Title: Glycine max A0A0R0K4Z5 (argininosuccinate synthase)

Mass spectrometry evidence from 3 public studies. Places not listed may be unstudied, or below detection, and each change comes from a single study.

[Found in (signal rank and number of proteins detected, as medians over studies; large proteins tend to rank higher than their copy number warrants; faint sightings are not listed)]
  seed [rank 1000 of 3500 (1 study)]
  leaf [rank 3000 of 7200 (1 study)]
  alternative protein food [rank 2600 of 4300 (1 study)]